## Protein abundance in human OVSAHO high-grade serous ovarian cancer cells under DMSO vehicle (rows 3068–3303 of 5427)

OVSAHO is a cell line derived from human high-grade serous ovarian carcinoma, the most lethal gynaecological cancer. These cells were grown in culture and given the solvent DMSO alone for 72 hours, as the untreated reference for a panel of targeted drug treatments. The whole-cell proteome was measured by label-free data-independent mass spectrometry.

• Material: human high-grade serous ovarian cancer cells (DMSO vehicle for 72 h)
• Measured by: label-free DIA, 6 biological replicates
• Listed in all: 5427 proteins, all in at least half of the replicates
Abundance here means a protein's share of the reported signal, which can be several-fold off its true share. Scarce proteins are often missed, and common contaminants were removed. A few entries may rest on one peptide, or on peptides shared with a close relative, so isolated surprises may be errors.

| gene name | protein id | description | share (ppm) | found in |
| --- | --- | --- | --- | --- |
| COL1A1 | P02452 | Collagen alpha-1(I) chain | 22 | 6/6 |
| SSH3 | Q8TE77 | Protein phosphatase Slingshot homolog 3 | 22 | 6/6 |
| SUDS3 | Q9H7L9 | Sin3 histone deacetylase corepressor complex component SDS3 | 22 | 6/6 |
| ERI1 | Q8IV48 | 3'-5' exoribonuclease 1 | 22 | 6/6 |
| OSBPL11 | Q9BXB4 | Oxysterol-binding protein-related protein 11 | 22 | 6/6 |
| MOV10 | Q9HCE1 | Helicase MOV-10 | 22 | 6/6 |
| ASMTL | O95671 | Probable bifunctional dTTP/UTP pyrophosphatase/methyltransferase protein | 22 | 6/6 |
| JUND | P17535 | Transcription factor JunD | 22 | 4/6 |
| DCDC2 | Q9UHG0 | Doublecortin domain-containing protein 2 | 22 | 6/6 |
| ATG9A | Q7Z3C6 | Autophagy-related protein 9A | 22 | 6/6 |
| TCEAL4 | Q96EI5 | Transcription elongation factor A protein-like 4 | 22 | 6/6 |
| PTPN23 | Q9H3S7 | Tyrosine-protein phosphatase non-receptor type 23 | 22 | 6/6 |
| LMO7 | Q8WWI1 | LIM domain only protein 7 | 22 | 6/6 |
| HEXA | P06865 | Beta-hexosaminidase subunit alpha | 22 | 6/6 |
| PTRH2 | Q9Y3E5 | Peptidyl-tRNA hydrolase 2, mitochondrial | 22 | 6/6 |
| GALE | Q14376 | UDP-glucose 4-epimerase | 22 | 4/6 |
| GINS3 | Q9BRX5 | DNA replication complex GINS protein PSF3 | 22 | 6/6 |
| USP24 | Q9UPU5 | Ubiquitin carboxyl-terminal hydrolase 24 | 22 | 6/6 |
| ARMCX2 | Q7L311 | Armadillo repeat-containing X-linked protein 2 | 22 | 6/6 |
| LARS2 | Q15031 | Leucine--tRNA ligase, mitochondrial | 22 | 4/6 |
| COPS5 | Q92905 | COP9 signalosome complex subunit 5 | 22 | 6/6 |
| EAPP | Q56P03 | E2F-associated phosphoprotein | 22 | 5/6 |
| SEPTIN10 | Q9P0V9 | Septin-10 | 22 | 6/6 |
| KGD4 | P82909 | Alpha-ketoglutarate dehydrogenase component 4 | 22 | 6/6 |
| TLE3 | Q04726 | Transducin-like enhancer protein 3 | 22 | 6/6 |
| KIF22 | Q14807 | Kinesin-like protein KIF22 | 22 | 6/6 |
| CDKN2AIPNL | Q96HQ2 | CDKN2AIP N-terminal-like protein | 22 | 6/6 |
| ARID1A | O14497 | AT-rich interactive domain-containing protein 1A | 22 | 6/6 |
| STXBP2 | Q15833 | Syntaxin-binding protein 2 | 22 | 6/6 |
| MAGED1 | Q9Y5V3 | Melanoma-associated antigen D1 | 22 | 6/6 |
| RABL6 | Q3YEC7 | Rab-like protein 6 | 22 | 6/6 |
| CDK9 | P50750 | Cyclin-dependent kinase 9 | 22 | 6/6 |
| DCTN4 | Q9UJW0 | Dynactin subunit 4 | 22 | 6/6 |
| HSP90AB4P | Q58FF6 | Putative heat shock protein HSP 90-beta 4 | 22 | 3/6 |
| LEO1 | Q8WVC0 | RNA polymerase-associated protein LEO1 | 22 | 6/6 |
| DDA1 | Q9BW61 | DET1- and DDB1-associated protein 1 | 22 | 4/6 |
| EIF2D | P41214 | Eukaryotic translation initiation factor 2D | 22 | 6/6 |
| DDX56 | Q9NY93 | Probable ATP-dependent RNA helicase DDX56 | 22 | 6/6 |
| TAF12 | Q16514 | Transcription initiation factor TFIID subunit 12 | 22 | 6/6 |
| GNPDA2 | Q8TDQ7 | Glucosamine-6-phosphate deaminase 2 | 22 | 3/6 |
| SMCHD1 | A6NHR9 | Structural maintenance of chromosomes flexible hinge domain-containing protein 1 | 22 | 6/6 |
| MRM3 | Q9HC36 | rRNA methyltransferase 3, mitochondrial | 22 | 6/6 |
| DCUN1D1 | Q96GG9 | DCN1-like protein 1 | 22 | 6/6 |
| TUBGCP2 | Q9BSJ2 | Gamma-tubulin complex component 2 | 22 | 6/6 |
| BAIAP2L1 | Q9UHR4 | BAR/IMD domain-containing adapter protein 2-like 1 | 22 | 6/6 |
| EPN1 | Q9Y6I3 | Epsin-1 | 22 | 6/6 |
| EMC3 | Q9P0I2 | ER membrane protein complex subunit 3 | 22 | 6/6 |
| QPCTL | Q9NXS2 | Glutaminyl-peptide cyclotransferase-like protein | 22 | 6/6 |
| CAVIN2 | O95810 | Caveolae-associated protein 2 | 22 | 6/6 |
| NHSL3 | Q9P206 | NHS-like protein 3 | 22 | 6/6 |
| SCRN2 | Q96FV2 | Secernin-2 | 22 | 6/6 |
| GBA1 | P04062 | Lysosomal acid glucosylceramidase | 22 | 6/6 |
| ATAT1 | Q5SQI0 | Alpha-tubulin N-acetyltransferase 1 | 22 | 6/6 |
| HSPBP1 | Q9NZL4 | Hsp70-binding protein 1 | 22 | 6/6 |
| SMAD5 | Q99717 | Mothers against decapentaplegic homolog 5 | 22 | 6/6 |
| C15orf40 | Q8WUR7 | UPF0235 protein C15orf40 | 22 | 6/6 |
| CCDC9 | Q9Y3X0 | Coiled-coil domain-containing protein 9 | 22 | 6/6 |
| RABEPK | Q7Z6M1 | Rab9 effector protein with kelch motifs | 22 | 6/6 |
| SNX4 | O95219 | Sorting nexin-4 | 22 | 6/6 |
| DIAPH2 | O60879 | Protein diaphanous homolog 2 | 22 | 6/6 |
| AUP1 | Q9Y679 | Lipid droplet-regulating VLDL assembly factor AUP1 | 22 | 6/6 |
| SLTM | Q9NWH9 | SAFB-like transcription modulator | 22 | 6/6 |
| PRKRA | O75569 | Interferon-inducible double-stranded RNA-dependent protein kinase activator A | 22 | 6/6 |
| P3H2 | Q8IVL5 | Prolyl 3-hydroxylase 2 | 22 | 6/6 |
| DHX29 | Q7Z478 | ATP-dependent RNA helicase DHX29 | 22 | 6/6 |
| CPPED1 | Q9BRF8 | Serine/threonine-protein phosphatase CPPED1 | 22 | 5/6 |
| MCRIP1 | C9JLW8 | Mapk-regulated corepressor-interacting protein 1 | 21 | 6/6 |
| MID1IP1 | Q9NPA3 | Mid1-interacting protein 1 | 21 | 4/6 |
| NUP188 | Q5SRE5 | Nucleoporin NUP188 | 21 | 6/6 |
| NDC1 | Q9BTX1 | Nucleoporin NDC1 | 21 | 6/6 |
| HMOX2 | P30519 | Heme oxygenase 2 | 21 | 6/6 |
| TIMM17B | O60830 | Mitochondrial import inner membrane translocase subunit Tim17-B | 21 | 4/6 |
| ITSN1 | Q15811 | Intersectin-1 | 21 | 6/6 |
| ASDURF | L0R819 | ASNSD1 upstream open reading frame protein | 21 | 6/6 |
| PTPN12 | Q05209 | Tyrosine-protein phosphatase non-receptor type 12 | 21 | 6/6 |
| CZIB | Q9NWV4 | CXXC motif containing zinc binding protein | 21 | 6/6 |
| TBL3 | Q12788 | Transducin beta-like protein 3 | 21 | 5/6 |
| DDX24 | Q9GZR7 | ATP-dependent RNA helicase DDX24 | 21 | 6/6 |
| EPS15 | P42566 | Epidermal growth factor receptor substrate 15 | 21 | 6/6 |
| USP8 | P40818 | Ubiquitin carboxyl-terminal hydrolase 8 | 21 | 6/6 |
| MNAT1 | P51948 | CDK-activating kinase assembly factor MAT1 | 21 | 6/6 |
| CBX4 | O00257 | E3 SUMO-protein ligase CBX4 | 21 | 6/6 |
| MED29 | Q9NX70 | Mediator of RNA polymerase II transcription subunit 29 | 21 | 6/6 |
| DPCD | Q9BVM2 | Protein DPCD | 21 | 6/6 |
| PDS5B | Q9NTI5 | Sister chromatid cohesion protein PDS5 homolog B | 21 | 6/6 |
| LIG3 | P49916 | DNA ligase 3 | 21 | 6/6 |
| EXOSC8 | Q96B26 | Exosome complex component RRP43 | 21 | 5/6 |
| ST6GAL1 | P15907 | Beta-galactoside alpha-2,6-sialyltransferase 1 | 21 | 6/6 |
| NRBP1 | Q9UHY1 | Nuclear receptor-binding protein | 21 | 6/6 |
| CREG1 | O75629 | Protein CREG1 | 21 | 6/6 |
| PPM1F | P49593 | Protein phosphatase 1F | 21 | 6/6 |
| GNL3L | Q9NVN8 | Guanine nucleotide-binding protein-like 3-like protein | 21 | 6/6 |
| OGT | O15294 | UDP-N-acetylglucosamine--peptide N-acetylglucosaminyltransferase 110 kDa subunit | 21 | 6/6 |
| MIPEP | Q99797 | Mitochondrial intermediate peptidase | 21 | 6/6 |
| YTHDF1 | Q9BYJ9 | YTH domain-containing family protein 1 | 21 | 6/6 |
| MRPS9 | P82933 | Small ribosomal subunit protein uS9m | 21 | 6/6 |
| IRF2BPL | Q9H1B7 | Probable E3 ubiquitin-protein ligase IRF2BPL | 21 | 6/6 |
| BMS1 | Q14692 | Ribosome biogenesis protein BMS1 homolog | 21 | 6/6 |
| ARL1 | P40616 | ADP-ribosylation factor-like protein 1 | 21 | 6/6 |
| TBC1D10B | Q4KMP7 | TBC1 domain family member 10B | 21 | 6/6 |
| CGNL1 | Q0VF96 | Cingulin-like protein 1 | 21 | 6/6 |
| BUD23 | O43709 | 18S rRNA (guanine-N(7))-methyltransferase | 21 | 5/6 |
| PIP4K2A | P48426 | Phosphatidylinositol 5-phosphate 4-kinase type-2 alpha | 21 | 6/6 |
| TOM1 | O60784 | Target of Myb1 membrane trafficking protein | 21 | 6/6 |
| IDH3B | O43837 | Isocitrate dehydrogenase [NAD] subunit beta, mitochondrial | 21 | 6/6 |
| THBS3 | P49746 | Thrombospondin-3 | 21 | 6/6 |
| KIF3B | O15066 | Kinesin-like protein KIF3B | 21 | 6/6 |
| SNX1 | Q13596 | Sorting nexin-1 | 21 | 6/6 |
| Q6ZSR9 | Q6ZSR9 | Uncharacterized protein FLJ45252 | 21 | 6/6 |
| SORBS1 | Q9BX66 | Sorbin and SH3 domain-containing protein 1 | 21 | 6/6 |
| USF2 | Q15853 | Upstream stimulatory factor 2 | 21 | 6/6 |
| NFKBIE | O00221 | NF-kappa-B inhibitor epsilon | 21 | 6/6 |
| SEC63 | Q9UGP8 | Translocation protein SEC63 homolog | 21 | 6/6 |
| DAG1 | Q14118 | Dystroglycan 1 | 21 | 6/6 |
| ARPC1A | Q92747 | Actin-related protein 2/3 complex subunit 1A | 21 | 6/6 |
| CBFB | Q13951 | Core-binding factor subunit beta | 21 | 6/6 |
| PTPRG | P23470 | Receptor-type tyrosine-protein phosphatase gamma | 21 | 6/6 |
| MRPL1 | Q9BYD6 | Large ribosomal subunit protein uL1m | 21 | 6/6 |
| NOC3L | Q8WTT2 | Nucleolar complex protein 3 homolog | 21 | 6/6 |
| IRS2 | Q9Y4H2 | Insulin receptor substrate 2 | 21 | 6/6 |
| CDR2L | Q86X02 | Cerebellar degeneration-related protein 2-like | 21 | 6/6 |
| MTMR12 | Q9C0I1 | Myotubularin-related protein 12 | 21 | 6/6 |
| ANLN | Q9NQW6 | Anillin | 21 | 6/6 |
| CLPTM1L | Q96KA5 | Lipid scramblase CLPTM1L | 21 | 6/6 |
| WDHD1 | O75717 | WD repeat and HMG-box DNA-binding protein 1 | 21 | 6/6 |
| TNPO2 | O14787 | Transportin-2 | 21 | 4/6 |
| WDR55 | Q9H6Y2 | WD repeat-containing protein 55 | 21 | 6/6 |
| MTAP | Q13126 | S-methyl-5'-thioadenosine phosphorylase | 21 | 6/6 |
| NCLN | Q969V3 | BOS complex subunit NCLN | 21 | 6/6 |
| CPSF4 | O95639 | Cleavage and polyadenylation specificity factor subunit 4 | 21 | 6/6 |
| MED24 | O75448 | Mediator of RNA polymerase II transcription subunit 24 | 21 | 6/6 |
| RBIS | Q8N0T1 | Ribosomal biogenesis factor | 21 | 6/6 |
| WAPL | Q7Z5K2 | Wings apart-like protein homolog | 21 | 6/6 |
| PCID2 | Q5JVF3 | PCI domain-containing protein 2 | 21 | 5/6 |
| PEG10 | Q86TG7 | Retrotransposon-derived protein PEG10 | 21 | 6/6 |
| USP48 | Q86UV5 | Ubiquitin carboxyl-terminal hydrolase 48 | 21 | 6/6 |
| MRPS25 | P82663 | Small ribosomal subunit protein mS25 | 21 | 6/6 |
| FKBP10 | Q96AY3 | Peptidyl-prolyl cis-trans isomerase FKBP10 | 21 | 6/6 |
| ACACA | Q13085 | Acetyl-CoA carboxylase 1 | 21 | 6/6 |
| CD99 | P14209 | CD99 antigen | 21 | 6/6 |
| NT5C | Q8TCD5 | 5'(3')-deoxyribonucleotidase, cytosolic type | 21 | 5/6 |
| UBE3A | Q05086 | Ubiquitin-protein ligase E3A | 21 | 6/6 |
| JUN | P05412 | Transcription factor Jun | 21 | 4/6 |
| HIKESHI | Q53FT3 | Protein Hikeshi | 21 | 3/6 |
| IDH3G | P51553 | Isocitrate dehydrogenase [NAD] subunit gamma, mitochondrial | 21 | 3/6 |
| DERA | Q9Y315 | Deoxyribose-phosphate aldolase | 21 | 5/6 |
| PLXDC2 | Q6UX71 | Plexin domain-containing protein 2 | 21 | 6/6 |
| PXDN | Q92626 | Peroxidasin homolog | 21 | 6/6 |
| PRIM2 | P49643 | DNA primase large subunit | 21 | 6/6 |
| BCL7B | Q9BQE9 | B-cell CLL/lymphoma 7 protein family member B | 21 | 3/6 |
| GGA3 | Q9NZ52 | ADP-ribosylation factor-binding protein GGA3 | 21 | 6/6 |
| GALNT1 | Q10472 | Polypeptide N-acetylgalactosaminyltransferase 1 | 21 | 4/6 |
| PNKD | Q8N490 | Probable thioesterase PNKD | 21 | 6/6 |
| COG4 | Q9H9E3 | Conserved oligomeric Golgi complex subunit 4 | 21 | 6/6 |
| ANAPC7 | Q9UJX3 | Anaphase-promoting complex subunit 7 | 21 | 6/6 |
| B4GAT1 | O43505 | Beta-1,4-glucuronyltransferase 1 | 21 | 6/6 |
| THUMPD1 | Q9NXG2 | THUMP domain-containing protein 1 | 21 | 6/6 |
| POLR2H | P52434 | DNA-directed RNA polymerases I, II, and III subunit RPABC3 | 21 | 6/6 |
| GCA | P28676 | Grancalcin | 20 | 3/6 |
| SURF4 | O15260 | Surfeit locus protein 4 | 20 | 6/6 |
| SFSWAP | Q12872 | Splicing factor, suppressor of white-apricot homolog | 20 | 6/6 |
| ZW10 | O43264 | Centromere/kinetochore protein zw10 homolog | 20 | 6/6 |
| NCS1 | P62166 | Neuronal calcium sensor 1 | 20 | 6/6 |
| ZC3H4 | Q9UPT8 | Zinc finger CCCH domain-containing protein 4 | 20 | 6/6 |
| DMAP1 | Q9NPF5 | DNA methyltransferase 1-associated protein 1 | 20 | 6/6 |
| NUP85 | Q9BW27 | Nuclear pore complex protein Nup85 | 20 | 5/6 |
| TXNRD2 | Q9NNW7 | Thioredoxin reductase 2, mitochondrial | 20 | 6/6 |
| CGGBP1 | Q9UFW8 | CGG triplet repeat-binding protein 1 | 20 | 6/6 |
| KNSTRN | Q9Y448 | Small kinetochore-associated protein | 20 | 6/6 |
| EXOC2 | Q96KP1 | Exocyst complex component 2 | 20 | 6/6 |
| TRIP11 | Q15643 | Thyroid receptor-interacting protein 11 | 20 | 6/6 |
| TBC1D2 | Q9BYX2 | TBC1 domain family member 2A | 20 | 6/6 |
| AHCTF1 | Q8WYP5 | Protein ELYS | 20 | 6/6 |
| ABHD10 | Q9NUJ1 | Palmitoyl-protein thioesterase ABHD10, mitochondrial | 20 | 5/6 |
| DPP9 | Q86TI2 | Dipeptidyl peptidase 9 | 20 | 6/6 |
| FGFR3 | P22607 | Fibroblast growth factor receptor 3 | 20 | 5/6 |
| POGLUT1 | Q8NBL1 | Protein O-glucosyltransferase 1 | 20 | 6/6 |
| CYBRD1 | Q53TN4 | Plasma membrane ascorbate-dependent reductase CYBRD1 | 20 | 6/6 |
| MRRF | Q96E11 | Ribosome-recycling factor, mitochondrial | 20 | 6/6 |
| SLC38A10 | Q9HBR0 | Solute carrier family 38 member 10 | 20 | 6/6 |
| ARID2 | Q68CP9 | AT-rich interactive domain-containing protein 2 | 20 | 6/6 |
| MRPL3 | P09001 | Large ribosomal subunit protein uL3m | 20 | 6/6 |
| MOB1B/MOB1A | Q7L9L4 | MOB kinase activator 1B | 20 | 6/6 |
| DNAJC30 | Q96LL9 | DnaJ homolog subfamily C member 30, mitochondrial | 20 | 5/6 |
| GYS1 | P13807 | Glycogen [starch] synthase, muscle | 20 | 6/6 |
| SPATS2L | Q9NUQ6 | SPATS2-like protein | 20 | 5/6 |
| PDE6D | O43924 | Retinal rod rhodopsin-sensitive cGMP 3',5'-cyclic phosphodiesterase subunit delta | 20 | 5/6 |
| CLIP1 | P30622 | CAP-Gly domain-containing linker protein 1 | 20 | 6/6 |
| CLIP2 | Q9UDT6 | CAP-Gly domain-containing linker protein 2 | 20 | 6/6 |
| ELAC2 | Q9BQ52 | Zinc phosphodiesterase ELAC protein 2 | 20 | 6/6 |
| POMGNT1 | Q8WZA1 | Protein O-linked-mannose beta-1,2-N-acetylglucosaminyltransferase 1 | 20 | 5/6 |
| FABP3 | P05413 | Fatty acid-binding protein, heart | 20 | 6/6 |
| OS9 | Q13438 | Protein OS-9 | 20 | 6/6 |
| TBCD | Q9BTW9 | Tubulin-specific chaperone D | 20 | 6/6 |
| HOOK3 | Q86VS8 | Protein Hook homolog 3 | 20 | 6/6 |
| ALDH16A1 | Q8IZ83 | Aldehyde dehydrogenase family 16 member A1 | 20 | 6/6 |
| PCM1 | Q15154 | Pericentriolar material 1 protein | 20 | 6/6 |
| SURF2 | Q15527 | Surfeit locus protein 2 | 20 | 6/6 |
| DIP2B | Q9P265 | Disco-interacting protein 2 homolog B | 20 | 6/6 |
| ARRB1 | P49407 | Beta-arrestin-1 | 20 | 6/6 |
| CELSR2 | Q9HCU4 | Cadherin EGF LAG seven-pass G-type receptor 2 | 20 | 6/6 |
| AAMP | Q13685 | Angio-associated migratory cell protein | 20 | 6/6 |
| ZC3H8 | Q8N5P1 | Zinc finger CCCH domain-containing protein 8 | 20 | 6/6 |
| SCAMP1 | O15126 | Secretory carrier-associated membrane protein 1 | 20 | 6/6 |
| ACAP2 | Q15057 | Arf-GAP with coiled-coil, ANK repeat and PH domain-containing protein 2 | 20 | 6/6 |
| HNRNPH2 | P55795 | Heterogeneous nuclear ribonucleoprotein H2 | 20 | 6/6 |
| AATF | Q9NY61 | Protein AATF | 20 | 6/6 |
| BRAT1 | Q6PJG6 | Integrator complex assembly factor BRAT1 | 20 | 6/6 |
| TBC1D22A | Q8WUA7 | TBC1 domain family member 22A | 20 | 6/6 |
| HOOK1 | Q9UJC3 | Protein Hook homolog 1 | 20 | 6/6 |
| TRMT2A | Q8IZ69 | tRNA (uracil-5-)-methyltransferase homolog A | 20 | 4/6 |
| MFAP1 | P55081 | Microfibrillar-associated protein 1 | 20 | 6/6 |
| MPDU1 | O75352 | Mannose-P-dolichol utilization defect 1 protein | 20 | 6/6 |
| HDDC2 | Q7Z4H3 | 5'-deoxynucleotidase HDDC2 | 20 | 6/6 |
| DTWD2 | Q8NBA8 | tRNA-uridine aminocarboxypropyltransferase 2 | 20 | 6/6 |
| DLGAP3 | O95886 | Disks large-associated protein 3 | 20 | 5/6 |
| BPNT2 | Q9NX62 | Golgi-resident adenosine 3',5'-bisphosphate 3'-phosphatase | 20 | 6/6 |
| SUFU | Q9UMX1 | Suppressor of fused homolog | 20 | 5/6 |
| CNOT1 | A5YKK6 | CCR4-NOT transcription complex subunit 1 | 20 | 6/6 |
| MAF1 | Q9H063 | Repressor of RNA polymerase III transcription MAF1 homolog | 20 | 6/6 |
| GTF2H2/GTF2H2C | Q13888 | General transcription factor IIH subunit 2 | 20 | 6/6 |
| ARIH1 | Q9Y4X5 | E3 ubiquitin-protein ligase ARIH1 | 20 | 6/6 |
| COIL | P38432 | Coilin | 20 | 6/6 |
| NBN | O60934 | Nibrin | 20 | 6/6 |
| FNTA | P49354 | Protein farnesyltransferase/geranylgeranyltransferase type-1 subunit alpha | 20 | 6/6 |
| EPM2AIP1 | Q7L775 | EPM2A-interacting protein 1 | 20 | 6/6 |
| PIK3R1 | P27986 | Phosphatidylinositol 3-kinase regulatory subunit alpha | 20 | 6/6 |
| CSTF2T | Q9H0L4 | Cleavage stimulation factor subunit 2 tau variant | 20 | 6/6 |
| CUL3 | Q13618 | Cullin-3 | 20 | 6/6 |
| TBCE | Q15813 | Tubulin-specific chaperone E | 20 | 6/6 |
| CSTF1 | Q05048 | Cleavage stimulation factor subunit 1 | 20 | 6/6 |
| RAB22A | Q9UL26 | Ras-related protein Rab-22A | 20 | 6/6 |
| PCCA | P05165 | Propionyl-CoA carboxylase alpha chain, mitochondrial | 20 | 6/6 |
| SPAG7 | O75391 | Sperm-associated antigen 7 | 20 | 6/6 |
| PTCD3 | Q96EY7 | Small ribosomal subunit protein mS39 | 20 | 6/6 |
| UBP1 | Q9NZI7 | Upstream-binding protein 1 | 20 | 6/6 |